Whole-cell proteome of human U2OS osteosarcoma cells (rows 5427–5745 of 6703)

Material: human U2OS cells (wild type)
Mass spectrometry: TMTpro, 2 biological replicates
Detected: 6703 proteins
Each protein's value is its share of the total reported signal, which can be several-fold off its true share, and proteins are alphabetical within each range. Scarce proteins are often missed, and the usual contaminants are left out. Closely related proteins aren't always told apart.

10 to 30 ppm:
ABCA2 (ATP-binding cassette sub-family A member 2) [Q9BZC7]; ABCC5 (ATP-binding cassette sub-family C member 5) [O15440]; ABHD17A (Alpha/beta hydrolase domain-containing protein 17A) [Q96GS6]; ABHD17B (Alpha/beta hydrolase domain-containing protein 17B) [Q5VST6]; ACTR6 (Actin-related protein 6) [Q9GZN1]; ADAM15 (Disintegrin and metalloproteinase domain-containing protein 15) [Q13444]; AGTRAP (Type-1 angiotensin II receptor-associated protein) [Q6RW13]; AMACR (Alpha-methylacyl-CoA racemase) [Q9UHK6]; ANAPC10 (Anaphase-promoting complex subunit 10) [Q9UM13]; ANKRD1 (Ankyrin repeat domain-containing protein 1) [Q15327].
AP3S2 (AP-3 complex subunit sigma-2) [P59780]; ARID3A (AT-rich interactive domain-containing protein 3A) [Q99856]; ARL8A (ADP-ribosylation factor-like protein 8A) [Q96BM9]; ARMC7 (Armadillo repeat-containing protein 7) [Q9H6L4]; ATAD5 (ATPase family AAA domain-containing protein 5) [Q96QE3]; ATF2 (Cyclic AMP-dependent transcription factor ATF-2) [P15336]; ATP5F1D (ATP synthase F(1) complex subunit delta, mitochondrial) [P30049]; ATRIP (ATR-interacting protein) [Q8WXE1]; B4GALNT1 (Beta-1,4 N-acetylgalactosaminyltransferase 1) [Q00973]; BLMH (Bleomycin hydrolase) [Q13867].
BLOC1S1 (Biogenesis of lysosome-related organelles complex 1 subunit 1) [P78537]; BLOC1S2 (Biogenesis of lysosome-related organelles complex 1 subunit 2) [Q6QNY1]; BORCS7 (BLOC-1-related complex subunit 7) [Q96B45]; BRINP3 (BMP/retinoic acid-inducible neural-specific protein 3) [Q76B58]; BRPF1 (Peregrin) [P55201]; BUD23 (18S rRNA (guanine-N(7))-methyltransferase) [O43709]; C1orf122 (Uncharacterized protein C1orf122) [Q6ZSJ8]; CARD19 (Caspase recruitment domain-containing protein 19) [Q96LW7]; CARMIL2 (Capping protein, Arp2/3 and myosin-I linker protein 2) [Q6F5E8]; CBR4 (3-oxoacyl-[acyl-carrier-protein] reductase) [Q8N4T8].
CCND1 (G1/S-specific cyclin-D1) [P24385]; CCND2 (G1/S-specific cyclin-D2) [P30279]; CCS (Copper chaperone for superoxide dismutase) [O14618]; CDKN1A (Cyclin-dependent kinase inhibitor 1) [P38936]; CELSR2 (Cadherin EGF LAG seven-pass G-type receptor 2) [Q9HCU4]; CENPK (Centromere protein K) [Q9BS16]; CENPT (Centromere protein T) [Q96BT3]; CEP128 (Centrosomal protein of 128 kDa) [Q6ZU80]; CEP170B (Centrosomal protein of 170 kDa protein B) [Q9Y4F5]; CHKA (Choline kinase alpha) [P35790].
CHM (Rab proteins geranylgeranyltransferase component A 1) [P24386]; CHMP1B (Charged multivesicular body protein 1b) [Q7LBR1]; CHTOP (Chromatin target of PRMT1 protein) [Q9Y3Y2]; CHURC1 (Protein Churchill) [Q8WUH1]; CINP (Cyclin-dependent kinase 2-interacting protein) [Q9BW66]; CLIC3 (Chloride intracellular channel protein 3) [O95833]; CLSPN (Claspin) [Q9HAW4]; CMIP (C-Maf-inducing protein) [Q8IY22]; CNTRL (Centriolin) [Q7Z7A1]; COL6A2 (Collagen alpha-2(VI) chain) [P12110].
COMTD1 (Catechol O-methyltransferase domain-containing protein 1) [Q86VU5]; COX15 (Heme A synthase COX15) [Q7KZN9]; CRADD (Death domain-containing protein CRADD) [P78560]; CRAT (Carnitine O-acetyltransferase) [P43155]; CREB1 (Cyclic AMP-responsive element-binding protein 1) [P16220]; CROCC (Rootletin) [Q5TZA2]; CRTC3 (CREB-regulated transcription coactivator 3) [Q6UUV7]; CTC1 (CST complex subunit CTC1) [Q2NKJ3]; CTU1 (Cytoplasmic tRNA 2-thiolation protein 1) [Q7Z7A3]; CUEDC1 (CUE domain-containing protein 1) [Q9NWM3].
CXXC5 (CXXC-type zinc finger protein 5) [Q7LFL8]; CYB561 (Transmembrane ascorbate-dependent reductase CYB561) [P49447]; CYBC1 (Cytochrome b-245 chaperone 1) [Q9BQA9]; CYTH1 (Cytohesin-1) [Q15438]; DCAKD (Dephospho-CoA kinase domain-containing protein) [Q8WVC6]; DCBLD1 (Discoidin, CUB and LCCL domain-containing protein 1) [Q8N8Z6]; DCTN6 (Dynactin subunit 6) [O00399]; DDX60L (Probable ATP-dependent RNA helicase DDX60-like) [Q5H9U9]; DERL2 (Derlin-2) [Q9GZP9]; DESI2 (Deubiquitinase DESI2) [Q9BSY9].
DIP2A (Disco-interacting protein 2 homolog A) [Q14689]; DMAC2 (Distal membrane-arm assembly complex protein 2) [Q9NW81]; DNAJC14 (DnaJ homolog subfamily C member 14) [Q6Y2X3]; DNAJC5 (DnaJ homolog subfamily C member 5) [Q9H3Z4]; DOCK10 (Dedicator of cytokinesis protein 10) [Q96BY6]; DTL (Denticleless protein homolog) [Q9NZJ0]; DTNBP1 (Dysbindin) [Q96EV8]; DUS1L (tRNA-dihydrouridine(16/17) synthase [NAD(P)(+)]-like) [Q6P1R4]; DVL2 (Segment polarity protein dishevelled homolog DVL-2) [O14641]; EFCAB7 (EF-hand calcium-binding domain-containing protein 7) [A8K855].
EIF4EBP1 (Eukaryotic translation initiation factor 4E-binding protein 1) [Q13541]; EIPR1 (EARP and GARP complex-interacting protein 1) [Q53HC9]; ERG28 (Ergosterol biosynthetic protein 28 homolog) [Q9UKR5]; ESS2 (Splicing factor ESS-2 homolog) [Q96DF8]; ETV3 (ETS translocation variant 3) [P41162]; FAAP100 (Fanconi anemia core complex-associated protein 100) [Q0VG06]; FAM161A (Protein FAM161A) [Q3B820]; FBXL19 (F-box/LRR-repeat protein 19) [Q6PCT2]; FBXL6 (F-box/LRR-repeat protein 6) [Q8N531]; FERMT1 (Fermitin family homolog 1) [Q9BQL6].
FGD4 (FYVE, RhoGEF and PH domain-containing protein 4) [Q96M96]; FOXP4 (Forkhead box protein P4) [Q8IVH2]; FZR1 (Fizzy-related protein homolog) [Q9UM11]; GALNT1 (Polypeptide N-acetylgalactosaminyltransferase 1) [Q10472]; GLA (Alpha-galactosidase A) [P06280]; GMNN (Geminin) [O75496]; GPALPP1 (GPALPP motifs-containing protein 1) [Q8IXQ4]; GPRIN1 (G protein-regulated inducer of neurite outgrowth 1) [Q7Z2K8]; GPSM1 (G-protein-signaling modulator 1) [Q86YR5]; GRB10 (Growth factor receptor-bound protein 10) [Q13322].
GTPBP6 (Putative GTP-binding protein 6) [O43824]; HAUS7 (HAUS augmin-like complex subunit 7) [Q99871]; HINT3 (Adenosine 5'-monophosphoramidase HINT3) [Q9NQE9]; ICE1 (Little elongation complex subunit 1) [Q9Y2F5]; IFRD2 (Interferon-related developmental regulator 2) [Q12894]; IFT172 (Intraflagellar transport protein 172 homolog) [Q9UG01]; IFT22 (Intraflagellar transport protein 22 homolog) [Q9H7X7]; IFT52 (Intraflagellar transport protein 52 homolog) [Q9Y366]; IFT80 (Intraflagellar transport protein 80 homolog) [Q9P2H3]; IFT81 (Intraflagellar transport protein 81 homolog) [Q8WYA0].
ING1 (Inhibitor of growth protein 1) [Q9UK53]; INTS15 (Integrator complex subunit 15) [Q96N11]; ITGA7 (Integrin alpha-7) [Q13683]; ITPR1 (Inositol 1,4,5-trisphosphate-gated calcium channel ITPR1) [Q14643]; JMJD7 (Bifunctional peptidase and (3S)-lysyl hydroxylase JMJD7) [P0C870]; KANSL3 (KAT8 regulatory NSL complex subunit 3) [Q9P2N6]; KCTD5 (BTB/POZ domain-containing protein KCTD5) [Q9NXV2]; KDM4B (Lysine-specific demethylase 4B) [O94953]; KDM6A (Lysine-specific demethylase 6A) [O15550]; KDSR (3-ketodihydrosphingosine reductase) [Q06136].
KHNYN (Protein KHNYN) [O15037]; KLC4 (Kinesin light chain 4) [Q9NSK0]; KLHL26 (Kelch-like protein 26) [Q53HC5]; KPNA5 (Importin subunit alpha-6) [O15131]; KRIT1 (Krev interaction trapped protein 1) [O00522]; LGMN (Legumain) [Q99538]; LIN52 (Protein lin-52 homolog) [Q52LA3]; LMTK2 (Serine/threonine-protein kinase LMTK2) [Q8IWU2]; LPGAT1 (Acyl-CoA:lysophosphatidylglycerol acyltransferase 1) [Q92604]; LRATD2 (Protein LRATD2) [Q96KN1].
LRIG1 (Leucine-rich repeats and immunoglobulin-like domains protein 1) [Q96JA1]; LZTR1 (Leucine-zipper-like transcriptional regulator 1) [Q8N653]; MACROD1 (ADP-ribose glycohydrolase MACROD1) [Q9BQ69]; MAN1A1 (Mannosyl-oligosaccharide 1,2-alpha-mannosidase IA) [P33908]; MARCHF6 (E3 ubiquitin-protein ligase MARCHF6) [O60337]; MCFD2 (Multiple coagulation factor deficiency protein 2) [Q8NI22]; MCUB (Calcium uniporter regulatory subunit MCUb, mitochondrial) [Q9NWR8]; MECR (Enoyl-[acyl-carrier-protein] reductase, mitochondrial) [Q9BV79]; MED13 (Mediator of RNA polymerase II transcription subunit 13) [Q9UHV7]; MED18 (Mediator of RNA polymerase II transcription subunit 18) [Q9BUE0].
MED22 (Mediator of RNA polymerase II transcription subunit 22) [Q15528]; MED6 (Mediator of RNA polymerase II transcription subunit 6) [O75586]; METTL5 (rRNA N(6)-adenosine-methyltransferase METTL5) [Q9NRN9]; MFSD5 (Molybdate-anion transporter) [Q6N075]; MINK1 (Misshapen-like kinase 1) [Q8N4C8]; MIS18BP1 (Mis18-binding protein 1) [Q6P0N0]; MIX23 (Protein MIX23) [Q4VC31]; MLLT6 (Protein AF-17) [P55198]; MMTAG2 (Multiple myeloma tumor-associated protein 2) [Q9BU76]; MRM3 (rRNA methyltransferase 3, mitochondrial) [Q9HC36].
MRPL32 (Large ribosomal subunit protein bL32m) [Q9BYC8]; MRPL52 (Large ribosomal subunit protein mL52) [Q86TS9]; MRPL57 (Large ribosomal subunit protein mL63) [Q9BQC6]; MSH5 (MutS protein homolog 5) [O43196]; MSL1 (Male-specific lethal 1 homolog) [Q68DK7]; MT-ND4 (NADH-ubiquinone oxidoreductase chain 4) [P03905]; MTARC2 (Mitochondrial amidoxime reducing component 2) [Q969Z3]; MTG2 (Mitochondrial ribosome-associated GTPase 2) [Q9H4K7]; NBEA (Neurobeachin) [Q8NFP9]; NBEAL1 (Neurobeachin-like protein 1) [Q6ZS30].
NDEL1 (Nuclear distribution protein nudE-like 1) [Q9GZM8]; NDUFAF3 (NADH dehydrogenase [ubiquinone] 1 alpha subcomplex assembly factor 3) [Q9BU61]; NDUFV3 (NADH dehydrogenase [ubiquinone] flavoprotein 3, mitochondrial) [P56181]; NEPRO (Nucleolus and neural progenitor protein) [Q6NW34]; NFKBIE (NF-kappa-B inhibitor epsilon) [O00221]; NFYB (Nuclear transcription factor Y subunit beta) [P25208]; NHSL2 (NHS-like protein 2) [Q5HYW2]; NIT1 (Deaminated glutathione amidase) [Q86X76]; NSMCE1 (Non-structural maintenance of chromosomes element 1 homolog) [Q8WV22]; NUDT12 (NAD-capped RNA hydrolase NUDT12) [Q9BQG2].
OSGEPL1 (tRNA N6-adenosine threonylcarbamoyltransferase, mitochondrial) [Q9H4B0]; OXSM (3-oxoacyl-[acyl-carrier-protein] synthase, mitochondrial) [Q9NWU1]; PALM3 (Paralemmin-3) [A6NDB9]; PCYT1A (Choline-phosphate cytidylyltransferase A) [P49585]; PDCD2 (Programmed cell death protein 2) [Q16342]; PDE6D (Retinal rod rhodopsin-sensitive cGMP 3',5'-cyclic phosphodiesterase subunit delta) [O43924]; PDE8A (High affinity cAMP-specific and IBMX-insensitive 3',5'-cyclic phosphodiesterase 8A) [O60658]; PDK1 ([Pyruvate dehydrogenase (acetyl-transferring)] kinase isozyme 1, mitochondrial) [Q15118]; PECR (Peroxisomal trans-2-enoyl-CoA reductase) [Q9BY49]; PI4K2B (Phosphatidylinositol 4-kinase type 2-beta) [Q8TCG2].
PICK1 (PRKCA-binding protein) [Q9NRD5]; PIGG (GPI ethanolamine phosphate transferase 2, catalytic subunit) [Q5H8A4]; PIGQ (Phosphatidylinositol N-acetylglucosaminyltransferase subunit Q) [Q9BRB3]; PIK3CB (Phosphatidylinositol 4,5-bisphosphate 3-kinase catalytic subunit beta isoform) [P42338]; PITHD1 (PITH domain-containing protein 1) [Q9GZP4]; PLEKHO2 (Pleckstrin homology domain-containing family O member 2) [Q8TD55]; PLXNA3 (Plexin-A3) [P51805]; PNKD (Probable thioesterase PNKD) [Q8N490]; PNMA1 (Paraneoplastic antigen Ma1) [Q8ND90]; POLR1F (DNA-directed RNA polymerase I subunit RPA43) [Q3B726].
POLR3H (DNA-directed RNA polymerase III subunit RPC8) [Q9Y535]; POT1 (Protection of telomeres protein 1) [Q9NUX5]; PPCDC (Phosphopantothenoylcysteine decarboxylase) [Q96CD2]; PPP1CA (Serine/threonine-protein phosphatase PP1-alpha catalytic subunit) [P62136]; PPP1R13B (Apoptosis-stimulating of p53 protein 1) [Q96KQ4]; PPP1R9A (Neurabin-1) [Q9ULJ8]; PPP2R3A (Serine/threonine-protein phosphatase 2A regulatory subunit B'' subunit alpha) [Q06190]; PROCR (Endothelial protein C receptor) [Q9UNN8]; PSMG4 (Proteasome assembly chaperone 4) [Q5JS54]; PTPN13 (Tyrosine-protein phosphatase non-receptor type 13) [Q12923].
R3HDM2 (R3H domain-containing protein 2) [Q9Y2K5]; RAB11FIP2 (Rab11 family-interacting protein 2) [Q7L804]; RAB15 (Ras-related protein Rab-15) [P59190]; RAB6D (Ras-related protein Rab-6D) [Q53S08]; RABIF (Guanine nucleotide exchange factor MSS4) [P47224]; RABL2B (Rab-like protein 2B) [Q9UNT1]; RAD51AP1 (RAD51-associated protein 1) [Q96B01]; RCE1 (CAAX prenyl protease 2) [Q9Y256]; REPIN1 (DNA-binding protein REPIN1) [Q9BWE0]; RETREG3 (Reticulophagy regulator 3) [Q86VR2].
RFX7 (DNA-binding protein RFX7) [Q2KHR2]; RGL2 (Ral guanine nucleotide dissociation stimulator-like 2) [O15211]; RLIG1 (RNA ligase 1) [Q8N999]; RNASEH1 (Ribonuclease H1) [O60930]; RNF181 (E3 ubiquitin-protein ligase RNF181) [Q9P0P0]; RNF220 (E3 ubiquitin-protein ligase RNF220) [Q5VTB9]; RREB1 (Ras-responsive element-binding protein 1) [Q92766]; RWDD2B (RWD domain-containing protein 2B) [P57060]; SAMD1 (Sterile alpha motif domain-containing protein 1) [Q6SPF0]; SAMD8 (Sphingomyelin synthase-related protein 1) [Q96LT4].
SDSL (Serine dehydratase-like) [Q96GA7]; SELENOO (Protein adenylyltransferase SelO, mitochondrial) [Q9BVL4]; SERINC3 (Serine incorporator 3) [Q13530]; SKP2 (S-phase kinase-associated protein 2) [Q13309]; SLBP (Histone RNA hairpin-binding protein) [Q14493]; SLC12A6 (Solute carrier family 12 member 6) [Q9UHW9]; SLC16A7 (Monocarboxylate transporter 2) [O60669]; SLC1A1 (Excitatory amino acid transporter 3) [P43005]; SLC25A16 (Solute carrier family 25 member 16) [P16260]; SLC30A7 (Zinc transporter 7) [Q8NEW0].
SLC39A7 (Zinc transporter SLC39A7) [Q92504]; SMCR8 (Guanine nucleotide exchange protein SMCR8) [Q8TEV9]; SMG9 (Nonsense-mediated mRNA decay factor SMG9) [Q9H0W8]; SNX14 (Sorting nexin-14) [Q9Y5W7]; SNX33 (Sorting nexin-33) [Q8WV41]; SORBS1 (Sorbin and SH3 domain-containing protein 1) [Q9BX66]; SPAG7 (Sperm-associated antigen 7) [O75391]; SPIN4 (Spindlin-4) [Q56A73]; SPTY2D1 (Protein SPT2 homolog) [Q68D10]; SRSF2 (Serine/arginine-rich splicing factor 2) [Q01130].
ST3GAL4 (CMP-N-acetylneuraminate-beta-galactosamide-alpha-2,3-sialyltransferase 4) [Q11206]; STARD13 (StAR-related lipid transfer protein 13) [Q9Y3M8]; STK11 (Serine/threonine-protein kinase STK11) [Q15831]; STK11IP (Serine/threonine-protein kinase 11-interacting protein) [Q8N1F8]; STXBP4 (Syntaxin-binding protein 4) [Q6ZWJ1]; SUV39H2 (Histone-lysine N-methyltransferase SUV39H2) [Q9H5I1]; SYNGR2 (Synaptogyrin-2) [O43760]; SYNJ1 (Synaptojanin-1) [O43426]; TADA2B (Transcriptional adapter 2-beta) [Q86TJ2]; TAF12 (Transcription initiation factor TFIID subunit 12) [Q16514].
TAF6L (TAF6-like RNA polymerase II p300/CBP-associated factor-associated factor 65 kDa subunit 6L) [Q9Y6J9]; TANK (TRAF family member-associated NF-kappa-B activator) [Q92844]; TBC1D9 (TBC1 domain family member 9) [Q6ZT07]; TBPL1 (TATA box-binding protein-like 1) [P62380]; TDRKH (Tudor and KH domain-containing protein) [Q9Y2W6]; TGFB1 (Transforming growth factor beta-1 proprotein) [P01137]; THTPA (Thiamine-triphosphatase) [Q9BU02]; TIAM1 (Rho guanine nucleotide exchange factor TIAM1) [Q13009]; TIMM17A (Mitochondrial import inner membrane translocase subunit Tim17-A) [Q99595]; TIMM17B (Mitochondrial import inner membrane translocase subunit Tim17-B) [O60830].
TMCO1 (Calcium load-activated calcium channel) [Q9UM00]; TMED3 (Transmembrane emp24 domain-containing protein 3) [Q9Y3Q3]; TMED8 (Protein TMED8) [Q6PL24]; TMEM101 (Transmembrane protein 101) [Q96IK0]; TMEM223 (Transmembrane protein 223) [A0PJW6]; TMEM230 (Transmembrane protein 230) [Q96A57]; TMEM41A (Transmembrane protein 41A) [Q96HV5]; TMEM59 (Transmembrane protein 59) [Q9BXS4]; TMUB2 (Transmembrane and ubiquitin-like domain-containing protein 2) [Q71RG4]; TNFAIP2 (Tumor necrosis factor alpha-induced protein 2) [Q03169].
TPRG1L (Tumor protein p63-regulated gene 1-like protein) [Q5T0D9]; TRAF3IP1 (TRAF3-interacting protein 1) [Q8TDR0]; TRAPPC2L (Trafficking protein particle complex subunit 2-like protein) [Q9UL33]; TRAPPC5 (Trafficking protein particle complex subunit 5) [Q8IUR0]; TRIM21 (E3 ubiquitin-protein ligase TRIM21) [P19474]; TRMT2B (tRNA (uracil-5-)-methyltransferase homolog B) [Q96GJ1]; TRMT61A (tRNA (adenine(58)-N(1))-methyltransferase catalytic subunit TRMT61A) [Q96FX7]; TRPM4 (Transient receptor potential cation channel subfamily M member 4) [Q8TD43]; TRPM7 (Transient receptor potential cation channel subfamily M member 7) [Q96QT4]; TSC2 (Tuberin) [P49815].
TSPAN9 (Tetraspanin-9) [O75954]; TTC21B (Tetratricopeptide repeat protein 21B) [Q7Z4L5]; TTC33 (Tetratricopeptide repeat protein 33) [Q6PID6]; TTC39B (Tetratricopeptide repeat protein 39B) [Q5VTQ0]; TTC7A (Tetratricopeptide repeat protein 7A) [Q9ULT0]; TTC7B (Tetratricopeptide repeat protein 7B) [Q86TV6]; TUBGCP5 (Gamma-tubulin complex component 5) [Q96RT8]; TULP3 (Tubby-related protein 3) [O75386]; TVP23C (Golgi apparatus membrane protein TVP23 homolog C) [Q96ET8]; TXNDC15 (Thioredoxin domain-containing protein 15) [Q96J42].
UBE2F (NEDD8-conjugating enzyme UBE2F) [Q969M7]; ULBP2 (UL16-binding protein 2) [Q9BZM5]; UNC119B (Protein unc-119 homolog B) [A6NIH7]; UNC93B1 (Protein unc-93 homolog B1) [Q9H1C4]; UNK (RING finger protein unkempt homolog) [Q9C0B0]; USP27X (Ubiquitin carboxyl-terminal hydrolase 27) [A6NNY8]; USP37 (Ubiquitin carboxyl-terminal hydrolase 37) [Q86T82]; VEZF1 (Vascular endothelial zinc finger 1) [Q14119]; VPS37A (Vacuolar protein sorting-associated protein 37A) [Q8NEZ2]; VPS37C (Vacuolar protein sorting-associated protein 37C) [A5D8V6].
VTI1A (Vesicle transport through interaction with t-SNAREs homolog 1A) [Q96AJ9]; WDCP (WD repeat and coiled-coil-containing protein) [Q9H6R7]; WDR19 (WD repeat-containing protein 19) [Q8NEZ3]; WDSUB1 (WD repeat, SAM and U-box domain-containing protein 1) [Q8N9V3]; WWC1 (Protein KIBRA) [Q8IX03]; WWC2 (Protein WWC2) [Q6AWC2]; YBEY (Endoribonuclease YbeY) [P58557]; YPEL5 (Protein yippee-like 5) [P62699]; ZBTB20 (Zinc finger and BTB domain-containing protein 20) [Q9HC78]; ZBTB33 (Transcriptional regulator Kaiso) [Q86T24].
ZDHHC13 (Palmitoyltransferase ZDHHC13) [Q8IUH4]; ZDHHC20 (Palmitoyltransferase ZDHHC20) [Q5W0Z9]; ZFX (Zinc finger X-chromosomal protein) [P17010]; ZFYVE19 (Abscission/NoCut checkpoint regulator) [Q96K21]; ZMYND11 (Zinc finger MYND domain-containing protein 11) [Q15326]; ZNF33B (Zinc finger protein 33B) [Q06732]; ZNF592 (Zinc finger protein 592) [Q92610]; ZNF593 (Zinc finger protein 593) [O00488]; ZNF830 (Zinc finger protein 830) [Q96NB3].